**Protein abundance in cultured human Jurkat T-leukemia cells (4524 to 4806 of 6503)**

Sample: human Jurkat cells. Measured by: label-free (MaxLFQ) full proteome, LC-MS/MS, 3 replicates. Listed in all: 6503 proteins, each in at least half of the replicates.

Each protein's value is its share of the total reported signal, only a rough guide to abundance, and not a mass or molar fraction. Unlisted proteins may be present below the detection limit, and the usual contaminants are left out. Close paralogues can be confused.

| gene name | amount (ppm) | found in |
| --- | --- | --- |
| POLR3F | 7.8 | 3/3 |
| FARS2 | 7.8 | 3/3 |
| SELL | 7.8 | 3/3 |
| SMARCA1 | 7.8 | 3/3 |
| INTS5 | 7.8 | 3/3 |
| PLIN2 | 7.8 | 3/3 |
| SLX9 | 7.8 | 3/3 |
| DST | 7.8 | 3/3 |
| ELP6 | 7.8 | 3/3 |
| SUDS3 | 7.8 | 3/3 |
| RAMAC | 7.8 | 3/3 |
| MED11 | 7.7 | 3/3 |
| ABL1 | 7.7 | 3/3 |
| ABHD17B | 7.7 | 3/3 |
| WDR54 | 7.7 | 3/3 |
| SPIN1 | 7.7 | 3/3 |
| GATA3 | 7.7 | 3/3 |
| LIN54 | 7.7 | 3/3 |
| PDLIM7 | 7.7 | 3/3 |
| ATG5 | 7.7 | 3/3 |
| RABIF | 7.7 | 3/3 |
| IQCB1 | 7.7 | 3/3 |
| MED9 | 7.7 | 3/3 |
| ANAPC2 | 7.7 | 3/3 |
| FAM177A1 | 7.7 | 3/3 |
| NPTN | 7.7 | 3/3 |
| CLCN7 | 7.7 | 3/3 |
| RFTN1 | 7.7 | 3/3 |
| GDE1 | 7.7 | 3/3 |
| CCDC51 | 7.7 | 3/3 |
| ACTBL2 | 7.7 | 2/3 |
| PXK | 7.6 | 3/3 |
| MARF1 | 7.6 | 3/3 |
| MRPL32 | 7.6 | 3/3 |
| MRPS21 | 7.6 | 3/3 |
| STK17B | 7.6 | 3/3 |
| WDR47 | 7.6 | 2/3 |
| ATP6V0A1 | 7.6 | 3/3 |
| C5orf24 | 7.6 | 3/3 |
| OIP5 | 7.6 | 3/3 |
| ZNFX1 | 7.6 | 3/3 |
| TRIP6 | 7.6 | 3/3 |
| UCK1 | 7.6 | 3/3 |
| MGAT4A | 7.6 | 3/3 |
| IMPA2 | 7.6 | 3/3 |
| MZT2A | 7.6 | 3/3 |
| ERC1 | 7.6 | 3/3 |
| POP4 | 7.6 | 3/3 |
| GPATCH1 | 7.6 | 3/3 |
| ACTR8 | 7.6 | 3/3 |
| TNKS1BP1 | 7.6 | 3/3 |
| ZNF830 | 7.6 | 3/3 |
| TRAPPC10 | 7.5 | 3/3 |
| ESPL1 | 7.5 | 3/3 |
| POLE4 | 7.5 | 3/3 |
| FAM76A | 7.5 | 3/3 |
| SIPA1 | 7.5 | 3/3 |
| ZNF22 | 7.5 | 3/3 |
| YPEL5 | 7.5 | 3/3 |
| NCDN | 7.5 | 3/3 |
| KDM6A/UTY | 7.5 | 3/3 |
| TRIP4 | 7.5 | 3/3 |
| PRKACA | 7.5 | 3/3 |
| YIPF3 | 7.5 | 3/3 |
| PPP1R16A | 7.5 | 3/3 |
| NAGA | 7.5 | 3/3 |
| SETMAR | 7.5 | 3/3 |
| PIP5K1A | 7.5 | 3/3 |
| C2orf49 | 7.4 | 3/3 |
| PTPRK | 7.4 | 3/3 |
| SPART | 7.4 | 3/3 |
| STING1 | 7.4 | 3/3 |
| SVBP | 7.4 | 3/3 |
| PTS | 7.4 | 3/3 |
| RNASEH1 | 7.4 | 3/3 |
| CNOT4 | 7.4 | 3/3 |
| GIMAP5 | 7.4 | 3/3 |
| DENND1C | 7.4 | 3/3 |
| CERS6 | 7.4 | 3/3 |
| MED28 | 7.4 | 3/3 |
| TRA/TRAC | 7.4 | 3/3 |
| CKAP4 | 7.4 | 3/3 |
| SMG6 | 7.4 | 3/3 |
| GDAP2 | 7.4 | 3/3 |
| RBM45 | 7.3 | 3/3 |
| ATP23 | 7.3 | 3/3 |
| UQCC6 | 7.3 | 3/3 |
| GPT2 | 7.3 | 3/3 |
| TIFA | 7.3 | 3/3 |
| N4BP2 | 7.3 | 3/3 |
| UBE2J1 | 7.3 | 3/3 |
| TAF7 | 7.3 | 3/3 |
| PPP3CC | 7.3 | 3/3 |
| PTDSS1 | 7.3 | 3/3 |
| TOR1B | 7.3 | 3/3 |
| MEN1 | 7.3 | 3/3 |
| NDUFAF7 | 7.2 | 3/3 |
| TNIP1 | 7.2 | 3/3 |
| YIF1B | 7.2 | 3/3 |
| PDZD11 | 7.2 | 3/3 |
| NUDT19 | 7.2 | 3/3 |
| RSAD1 | 7.2 | 3/3 |
| EHMT2 | 7.2 | 3/3 |
| NRF1 | 7.2 | 3/3 |
| QSER1 | 7.2 | 3/3 |
| UVRAG | 7.2 | 3/3 |
| RNGTT | 7.2 | 3/3 |
| EAPP | 7.2 | 3/3 |
| VMA21 | 7.2 | 3/3 |
| CHST11 | 7.2 | 3/3 |
| PPP1R12C | 7.2 | 3/3 |
| HERC2 | 7.1 | 3/3 |
| SHOC2 | 7.1 | 3/3 |
| MUL1 | 7.1 | 3/3 |
| EXOG | 7.1 | 3/3 |
| MT-ATP8 | 7.1 | 3/3 |
| MT-ND4 | 7.1 | 3/3 |
| ARNT | 7.1 | 3/3 |
| UBN1 | 7.1 | 3/3 |
| ZFYVE19 | 7.1 | 3/3 |
| HLA-C | 7.1 | 3/3 |
| C1orf198 | 7.1 | 3/3 |
| ZFX/ZFY | 7.1 | 3/3 |
| EYA3 | 7.1 | 3/3 |
| UBE2C | 7.1 | 3/3 |
| MYBL2 | 7.1 | 3/3 |
| FYN | 7.1 | 3/3 |
| DYM | 7 | 3/3 |
| ZNF143 | 7 | 3/3 |
| GTF2H3 | 7 | 3/3 |
| NAXD | 7 | 3/3 |
| SPG7 | 7 | 3/3 |
| RETSAT | 7 | 3/3 |
| MYLK | 7 | 3/3 |
| DUS1L | 7 | 3/3 |
| LCOR | 7 | 3/3 |
| NCOA6 | 7 | 3/3 |
| CRAT | 7 | 3/3 |
| CFAP36 | 7 | 3/3 |
| GKAP1 | 7 | 3/3 |
| MRPL54 | 6.9 | 3/3 |
| RAD17 | 6.9 | 3/3 |
| HIGD1A | 6.9 | 3/3 |
| MTERF3 | 6.9 | 3/3 |
| MIB1 | 6.9 | 3/3 |
| FCF1 | 6.9 | 3/3 |
| OCC1 | 6.9 | 3/3 |
| ATP6V0C | 6.9 | 3/3 |
| MTFP1 | 6.9 | 3/3 |
| C1orf50 | 6.9 | 3/3 |
| CANT1 | 6.9 | 3/3 |
| FER | 6.9 | 3/3 |
| DMXL2 | 6.9 | 3/3 |
| RNF168 | 6.9 | 3/3 |
| JAK1 | 6.9 | 3/3 |
| LONP2 | 6.9 | 3/3 |
| C11orf54 | 6.8 | 3/3 |
| FAM32A | 6.8 | 3/3 |
| NCKAP1 | 6.8 | 3/3 |
| AASS | 6.8 | 3/3 |
| MASTL | 6.8 | 3/3 |
| LMBRD2 | 6.8 | 3/3 |
| SLC35F2 | 6.8 | 3/3 |
| PET100 | 6.8 | 3/3 |
| CLASRP | 6.8 | 3/3 |
| ADARB1 | 6.8 | 3/3 |
| CRTAP | 6.8 | 3/3 |
| CDKN2AIPNL | 6.8 | 3/3 |
| ARHGAP11A | 6.8 | 3/3 |
| NR2C2AP | 6.8 | 3/3 |
| GTF3C6 | 6.8 | 3/3 |
| ACTMAP | 6.8 | 3/3 |
| CCDC127 | 6.8 | 3/3 |
| INO80 | 6.8 | 3/3 |
| TMEM165 | 6.7 | 3/3 |
| MT1X/MT1G/MT2A/… | 6.7 | 2/3 |
| HEATR5B | 6.7 | 3/3 |
| SIRT1 | 6.7 | 3/3 |
| CLSPN | 6.7 | 3/3 |
| ZNF281 | 6.7 | 3/3 |
| ARHGAP9 | 6.7 | 3/3 |
| EIF1B | 6.7 | 3/3 |
| PTK2B | 6.7 | 3/3 |
| FAM168A | 6.7 | 3/3 |
| HENMT1 | 6.7 | 3/3 |
| BSDC1 | 6.7 | 3/3 |
| YBX2 | 6.7 | 3/3 |
| ATAD3B | 6.7 | 3/3 |
| FRA10AC1 | 6.7 | 3/3 |
| VAV3 | 6.6 | 3/3 |
| DEGS1 | 6.6 | 3/3 |
| METTL21A | 6.6 | 3/3 |
| BCAP29 | 6.6 | 3/3 |
| SLC41A3 | 6.6 | 3/3 |
| ARHGAP26 | 6.6 | 3/3 |
| MIDEAS | 6.6 | 3/3 |
| NKAP | 6.6 | 3/3 |
| HMGXB4 | 6.6 | 3/3 |
| CEP57 | 6.6 | 3/3 |
| EDEM1 | 6.6 | 3/3 |
| PARP9 | 6.6 | 3/3 |
| NFATC2IP | 6.6 | 3/3 |
| DCAF11 | 6.6 | 3/3 |
| SEPSECS | 6.6 | 3/3 |
| HMG20B | 6.6 | 3/3 |
| MICU1 | 6.6 | 3/3 |
| SIGMAR1 | 6.6 | 3/3 |
| GRAMD4 | 6.5 | 3/3 |
| TIMM17B | 6.5 | 3/3 |
| MITD1 | 6.5 | 3/3 |
| MCM3AP | 6.5 | 3/3 |
| TREX1 | 6.5 | 3/3 |
| PKMYT1 | 6.5 | 3/3 |
| MND1 | 6.5 | 3/3 |
| MCFD2 | 6.5 | 3/3 |
| PFKFB2 | 6.5 | 3/3 |
| TPM1 | 6.5 | 3/3 |
| TUSC3 | 6.5 | 3/3 |
| UACA | 6.4 | 3/3 |
| NSRP1 | 6.4 | 3/3 |
| PFKFB4 | 6.4 | 3/3 |
| KDM4A | 6.4 | 3/3 |
| MAP2K5 | 6.4 | 3/3 |
| WDR91 | 6.4 | 3/3 |
| DCP1B | 6.4 | 3/3 |
| EDEM3 | 6.4 | 3/3 |
| PI4KB | 6.4 | 3/3 |
| PIGU | 6.4 | 3/3 |
| CASTOR2 | 6.4 | 3/3 |
| NDUFB1 | 6.4 | 3/3 |
| RMC1 | 6.4 | 3/3 |
| CEBPG | 6.4 | 3/3 |
| ORC6 | 6.3 | 3/3 |
| VPS72 | 6.3 | 3/3 |
| CD151 | 6.3 | 2/3 |
| PRRC2B | 6.3 | 3/3 |
| PAWR | 6.3 | 3/3 |
| SV2A | 6.3 | 3/3 |
| ARK2N | 6.3 | 3/3 |
| NAF1 | 6.3 | 3/3 |
| TSPAN7 | 6.3 | 3/3 |
| DGKE | 6.3 | 3/3 |
| BCS1L | 6.3 | 3/3 |
| PYROXD1 | 6.3 | 3/3 |
| CHCHD1 | 6.3 | 3/3 |
| CDCA7 | 6.3 | 3/3 |
| CHD6 | 6.3 | 3/3 |
| CARD11 | 6.3 | 3/3 |
| UNC13D | 6.3 | 3/3 |
| MON1B | 6.2 | 3/3 |
| PHF23 | 6.2 | 3/3 |
| RAI1 | 6.2 | 3/3 |
| RBMS1 | 6.2 | 3/3 |
| MED21 | 6.2 | 3/3 |
| YIF1A | 6.2 | 3/3 |
| LYRM2 | 6.2 | 3/3 |
| NDUFB8 | 6.2 | 3/3 |
| NFATC1 | 6.2 | 3/3 |
| MAN2B1 | 6.2 | 3/3 |
| BAD | 6.2 | 3/3 |
| AMZ2 | 6.2 | 3/3 |
| CMTR2 | 6.2 | 3/3 |
| WWP2 | 6.2 | 3/3 |
| ATG2B | 6.2 | 3/3 |
| ATPAF2 | 6.2 | 3/3 |
| CMC4 | 6.2 | 3/3 |
| SNTB2 | 6.2 | 3/3 |
| LMO7 | 6.2 | 3/3 |
| MGAT2 | 6.2 | 3/3 |
| ZBTB21 | 6.2 | 3/3 |
| IL2RG | 6.2 | 3/3 |
| PTTG1IP | 6.2 | 3/3 |
| NRM | 6.1 | 3/3 |
| IFI35 | 6.1 | 3/3 |
| ZNF24 | 6.1 | 3/3 |
| RPAIN | 6.1 | 3/3 |
| ANKRD10 | 6.1 | 3/3 |
| BRD9 | 6.1 | 3/3 |
| PPP1R9B | 6.1 | 3/3 |
| GALNT1 | 6.1 | 3/3 |
| SCRIB | 6.1 | 3/3 |
| NFRKB | 6.1 | 3/3 |
| ELOVL1 | 6.1 | 3/3 |